# GAMMACAL2 (Gamma carbonic anhydrase-like 2, mitochondrial) in Arabidopsis thaliana [Q9SMN1]

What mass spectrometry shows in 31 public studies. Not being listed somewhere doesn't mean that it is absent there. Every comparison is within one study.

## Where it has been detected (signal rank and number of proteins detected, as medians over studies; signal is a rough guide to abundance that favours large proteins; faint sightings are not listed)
- cultured cells — #590 of 3500 (3 studies, 560 to 660)
- seed — #1300 of 7800 (1 study)
- rosette — #940 of 3600 (2 studies, 570 to 1300)
- leaf epidermis (Arabidopsis thaliana with Fusarium graminearum) — #1100 of 3600 (1 study)
- seedling — #1400 of 4700 (7 studies, 660 to 2900)
- mature pollen — #1300 of 3700 (1 study)
- leaf — #1400 of 4000 (2 studies, 960 to 1900)
- shoot — #1800 of 5300 (2 studies, 1400 to 2200)
- root — #1800 of 4800 (5 studies, 940 to 2500)
- leaf epidermis — #2500 of 3700 (1 study)
- whole plant — #3000 of 5400 (4 studies, 1800 to 6000)

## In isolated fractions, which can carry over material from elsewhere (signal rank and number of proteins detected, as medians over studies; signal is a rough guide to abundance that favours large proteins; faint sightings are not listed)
- root, plasma membrane — #140 of 4800 (1 study)
- seed, polysomes — #570 of 5300 (1 study)
- chloroplasts — #650 of 3700 (1 study)
- leaf, membranes — #740 of 2600 (1 study)

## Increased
- carbon starvation vs control with carbon — Arabidopsis thaliana Col-0 plants — 2.2× (n=4)
- nitrogen starvation vs control with nitrogen — Arabidopsis thaliana Col-0 plants — 2.6× (n=4)
- carbon starvation vs control with carbon, in atg5 knockout — Arabidopsis thaliana plants — 3.4× (n=4)
- nitrogen starvation vs control with nitrogen, in atg5 knockout — Arabidopsis thaliana plants — quantified only in atg5 N starvation (n=4)
- carbon starvation vs control with carbon, in atg7 knockout — Arabidopsis thaliana plants — quantified only in atg7 carbon starvation (n=4)

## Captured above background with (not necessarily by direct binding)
- mRACE pull-down of MTF-labelled mitochondria vs wild-type negative control, seedlings — mRACE affinity purifications from seedlings of Arabidopsis thaliana — 2× (n=4)